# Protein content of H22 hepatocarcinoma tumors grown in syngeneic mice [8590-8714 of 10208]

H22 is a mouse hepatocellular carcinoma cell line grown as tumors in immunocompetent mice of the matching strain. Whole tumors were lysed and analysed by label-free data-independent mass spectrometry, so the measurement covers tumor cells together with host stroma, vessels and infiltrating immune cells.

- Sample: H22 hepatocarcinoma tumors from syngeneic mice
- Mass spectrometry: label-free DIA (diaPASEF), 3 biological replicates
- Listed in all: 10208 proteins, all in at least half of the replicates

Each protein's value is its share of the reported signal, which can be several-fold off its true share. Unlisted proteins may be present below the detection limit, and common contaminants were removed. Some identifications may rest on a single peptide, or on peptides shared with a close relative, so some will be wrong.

CCN family member 4 (Ccn4) [O54775]: 2 ppm; Scavenger receptor class F member 2 (Scarf2) [P59222]: 2 ppm; Peroxisomal membrane protein 11A (Pex11a) [Q9Z211]: 2 ppm; Protein THEM6 (Them6) [Q80ZW2]: 2 ppm; Ras-related protein Rab-7b (Rab7b) [Q8VEA8]: 2 ppm; T-cell surface glycoprotein CD3 epsilon chain (Cd3e) [P22646]: 2 ppm; Cysteine protease ATG4C (Atg4c) [Q811C2]: 2 ppm; Formin-1 (Fmn1) [Q05860]: 2 ppm; Rho guanine nucleotide exchange factor 37 (Arhgef37) [A1IGU4]: 2 ppm; Sedoheptulokinase (Shpk) [Q9D5J6]: 2 ppm; C->U-editing enzyme APOBEC-1 (Apobec1) [P51908]: 2 ppm; E3 ubiquitin-protein ligase COP1 (Cop1) [Q9R1A8]: 2 ppm; NAD(P)H pyrophosphatase NUDT13, mitochondrial (Nudt13) [Q8JZU0]: 2 ppm; UPF0669 protein C6orf120 homolog (Q9DAY5): 2 ppm; Protein S100-B (S100b) [P50114]: 2 ppm; Myb-related protein B (Mybl2) [P48972]: 2 ppm; Cyclin-F (Ccnf) [P51944]: 2 ppm; Probable C-mannosyltransferase DPY19L4 (Dpy19l4) [A2AJQ3]: 2 ppm; E3 ubiquitin-protein ligase TRIM31 (Trim31) [Q8R0K2]: 2 ppm; Lipoprotein lipase (Lpl) [P11152]: 2 ppm; Solute carrier family 52, riboflavin transporter, member 2 (Slc52a2) [Q9D8F3]: 2 ppm; UBX domain-containing protein 2A (Ubxn2a) [Q99KJ0]: 2 ppm; Leucine-rich repeats and immunoglobulin-like domains protein 2 (Lrig2) [Q52KR2]: 2 ppm; TBC1 domain family member 7 (Tbc1d7) [Q9D0K0]: 2 ppm; B-cell CLL/lymphoma 9 protein (Bcl9) [Q9D219]: 2 ppm; Ran-binding protein 6 (Ranbp6) [Q8BIV3]: 2 ppm; Polypeptide N-acetylgalactosaminyltransferase 6 (Galnt6) [Q8C7U7]: 2 ppm; Zinc finger protein 532 (Znf532) [Q6NXK2]: 2 ppm; Pentraxin-related protein PTX3 (Ptx3) [P48759]: 2 ppm; DENN domain-containing protein 3 (Dennd3) [A2RT67]: 2 ppm.
Angiopoietin-2 (Angpt2) [O35608]: 2 ppm; Protein-arginine deiminase type-2 (Padi2) [Q08642]: 2 ppm; Zinc finger protein 64 (Zfp64) [Q99KE8]: 2 ppm; Cytoplasmic polyadenylation element-binding protein 4 (Cpeb4) [Q7TN98]: 2 ppm; Myotubularin-related protein 13 (Sbf2) [E9PXF8]: 2 ppm; Transcription factor 20 (Tcf20) [Q9EPQ8]: 2 ppm; Tumor necrosis factor receptor superfamily member 19L (Relt) [Q8BX43]: 1.9 ppm; Protein FAM222B (Fam222b) [Q6P539]: 1.9 ppm; DnaJ homolog subfamily C member 30, mitochondrial (Dnajc30) [P59041]: 1.9 ppm; FERM domain-containing protein 4B (Frmd4b) [Q920B0]: 1.9 ppm; Motile sperm domain-containing protein 3 (Mospd3) [Q8BGG6]: 1.9 ppm; m7GpppN-mRNA hydrolase (Dcp2) [Q9CYC6]: 1.9 ppm; Synaptotagmin-7 (Syt7) [Q9R0N7]: 1.9 ppm; DENN domain-containing protein 1C (Dennd1c) [Q8CFK6]: 1.9 ppm; Ig kappa chain V-V region MOPC 173 (P01643): 1.9 ppm; Mesothelin (Msln) [Q61468]: 1.9 ppm; Ceramide synthase 4 (Cers4) [Q9D6J1]: 1.9 ppm; Protein-arginine deiminase type-1 (Padi1) [Q9Z185]: 1.9 ppm; Interleukin-1 receptor type 2 (Il1r2) [P27931]: 1.9 ppm; Rho GTPase-activating protein 26 (Arhgap26) [Q6ZQ82]: 1.9 ppm; Phosphatidylinositol 4-phosphate 5-kinase type-1 beta (Pip5k1b) [P70181]: 1.9 ppm; CD302 antigen (Cd302) [Q9DCG2]: 1.9 ppm; Sialic acid-binding Ig-like lectin 12 (Siglec12) [Q91Y57]: 1.9 ppm; Phosphatidylinositol-3,5-bisphosphate 3-phosphatase MTMR4 (Mtmr4) [Q91XS1]: 1.9 ppm; Capping protein, Arp2/3 and myosin-I linker protein 2 (Carmil2) [Q3V3V9]: 1.9 ppm; TRAF-interacting protein with FHA domain-containing protein B (Tifab) [Q8JZM6]: 1.9 ppm; tRNA-dihydrouridine(20a/20b) synthase [NAD(P)+]-like (Dus4l) [Q32M08]: 1.9 ppm; Protein fem-1 homolog C (Fem1c) [Q8CEF1]: 1.9 ppm; Serine/threonine-protein kinase NLK (Nlk) [O54949]: 1.9 ppm; Sorting nexin-19 (Snx19) [Q6P4T1]: 1.9 ppm.
Transducin-like enhancer protein 4 (Tle4) [Q62441]: 1.9 ppm; Ufm1-specific protease 1 (Ufsp1) [Q9CZP0]: 1.9 ppm; Uncharacterized protein C9orf40 homolog (Q8VCE4): 1.9 ppm; Cell adhesion molecule 3 (Cadm3) [Q99N28]: 1.9 ppm; NF-kappa-B inhibitor epsilon (Nfkbie) [O54910]: 1.9 ppm; Protein DOP1A (Dop1a) [Q8BL99]: 1.9 ppm; Protocadherin-19 (Pcdh19) [Q80TF3]: 1.9 ppm; Forkhead box protein O3 (Foxo3) [Q9WVH4]: 1.9 ppm; Kelch domain-containing protein 3 (Klhdc3) [Q8VEM9]: 1.9 ppm; Palmitoyltransferase ZDHHC2 (Zdhhc2) [P59267]: 1.9 ppm; Dynein axonemal assembly factor 9 (Dnaaf9) [Q7TT23]: 1.9 ppm; Nucleic acid dioxygenase ALKBH1 (Alkbh1) [P0CB42]: 1.9 ppm; Microtubule-associated protein 6 (Map6) [Q7TSJ2]: 1.9 ppm; Vasorin (Vasn) [Q9CZT5]: 1.9 ppm; Fibrinogen-like protein 1 (Fgl1) [Q71KU9]: 1.9 ppm; Methionyl-tRNA formyltransferase, mitochondrial (Mtfmt) [Q9D799]: 1.9 ppm; MORC family CW-type zinc finger protein 4 (Morc4) [Q8BMD7]: 1.9 ppm; NAD-capped RNA hydrolase NUDT12 (Nudt12) [Q9DCN1]: 1.9 ppm; Transcription factor SPT20 homolog (Supt20h) [Q7TT00]: 1.9 ppm; Zinc finger protein 467 (Znf467) [Q8JZL0]: 1.9 ppm; INO80 complex subunit D (Ino80d) [Q66JY2]: 1.9 ppm; RecQ-mediated genome instability protein 1 (Rmi1) [Q9D4G9]: 1.9 ppm; Purine nucleoside phosphorylase LACC1 (Lacc1) [Q8BZT9]: 1.9 ppm; Protein FAM118B (Fam118b) [Q8C569]: 1.9 ppm; Intraflagellar transport protein 172 homolog (Ift172) [Q6VH22]: 1.9 ppm; Sentrin-specific protease 6 (Senp6) [Q6P7W0]: 1.9 ppm; Heat shock protein beta-2 (Hspb2) [Q99PR8]: 1.9 ppm; Rho guanine nucleotide exchange factor 40 (Arhgef40) [Q3UPH7]: 1.9 ppm; E3 ubiquitin-protein ligase RNF130 (Rnf130) [Q8VEM1]: 1.9 ppm; Friend leukemia integration 1 transcription factor (Fli1) [P26323]: 1.9 ppm.
Polycomb group RING finger protein 5 (Pcgf5) [Q3UK78]: 1.9 ppm; N-acetylneuraminate (7)9-O-acetyltransferase (Casd1) [Q7TN73]: 1.9 ppm; Resistin (Retn) [Q99P87]: 1.9 ppm; Phospholipid scramblase 4 (Plscr4) [P58196]: 1.9 ppm; Transforming growth factor beta activator LRRC33 (Nrros) [Q8BMT4]: 1.9 ppm; Inactive tyrosine-protein kinase PRAG1 (Prag1) [Q571I4]: 1.9 ppm; FHF complex subunit HOOK-interacting protein 2B (Fhip2b) [Q80YR2]: 1.9 ppm; Sushi repeat-containing protein SRPX2 (Srpx2) [Q8R054]: 1.9 ppm; Tetratricopeptide repeat protein 39C (Ttc39c) [Q8VE09]: 1.9 ppm; Alpha-endosulfine (Ensa) [P60840]: 1.9 ppm; Kinesin light chain 3 (Klc3) [Q91W40]: 1.9 ppm; Rho GTPase-activating protein 39 (Arhgap39) [P59281]: 1.9 ppm; Heat shock 70 kDa protein 12A (Hspa12a) [Q8K0U4]: 1.9 ppm; Ras-related protein Rab-28 (Rab28) [Q99KL7]: 1.9 ppm; Pre-mRNA-processing factor 40 homolog B (Prpf40b) [Q80W14]: 1.9 ppm; Transcriptional activator GLI3 (Gli3) [Q61602]: 1.9 ppm; Membrane protein FAM174A (Fam174a) [Q9D3L0]: 1.9 ppm; AarF domain-containing protein kinase 1 (Adck1) [Q9D0L4]: 1.9 ppm; PHD finger protein 20 (Phf20) [Q8BLG0]: 1.9 ppm; RING finger protein 141 (Rnf141) [Q99MB7]: 1.9 ppm; Homeobox protein TGIF1 (Tgif1) [P70284]: 1.9 ppm; Solute carrier family 25 member 33 (Slc25a33) [Q3TZX3]: 1.9 ppm; RNA-binding protein MEX3D (Mex3d) [Q3UE17]: 1.9 ppm; Ropporin-1-like protein (Ropn1l) [Q9EQ00]: 1.9 ppm; Protein BEX6 (Bex6) [Q3TZW7]: 1.9 ppm; Telomeric repeat-binding factor 1 (Terf1) [P70371]: 1.8 ppm; Ig heavy chain V region 108A (Igh-VJ558) [P01758]: 1.8 ppm; Zinc finger and BTB domain-containing protein 20 (Zbtb20) [Q8K0L9]: 1.8 ppm; Ig heavy chain V region BCL1 (P01759): 1.8 ppm; T-complex protein 11-like protein 1 (Tcp11l1) [Q8BTG3]: 1.8 ppm.
General transcription factor II-I repeat domain-containing protein 1 (Gtf2ird1) [Q9JI57]: 1.8 ppm; Major facilitator superfamily domain-containing protein 6 (Mfsd6) [Q8CBH5]: 1.8 ppm; Integrin beta-4 (Itgb4) [A2A863]: 1.8 ppm; SLAM family member 9 (Slamf9) [Q9D780]: 1.8 ppm; Polycomb group protein ASXL1 (Asxl1) [P59598]: 1.8 ppm.